== Mus musculus Krueppel-like factor 6 (Klf6) ==

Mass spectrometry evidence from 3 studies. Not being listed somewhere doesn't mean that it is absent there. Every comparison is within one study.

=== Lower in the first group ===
- cycloheximide vs none, during 4.5 h anti-CD3 restimulation, wild type [in vitro activated cytotoxic T lymphocytes from mouse, maintained in IL-2]: quantified only in WT TCR 4.5 h (n=4)
- 200 nM halofuginone (5 h) vs untreated, in eIF2α A/A cells [mouse embryonic fibroblasts with non-phosphorylatable eIF2α (S51A, A/A)]: 1.4-fold (n=2)

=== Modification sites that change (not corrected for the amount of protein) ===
- S150 phosphorylation (O08584): MEK inhibitor vs DMSO [mouse Ba/F3 pro-B cells expressing JAK2 V617F]: quantified only in DMSO (n=4)
- S151 phosphorylation (O08584): MEK inhibitor vs DMSO [mouse Ba/F3 pro-B cells expressing JAK2 V617F]: quantified only in DMSO (n=4)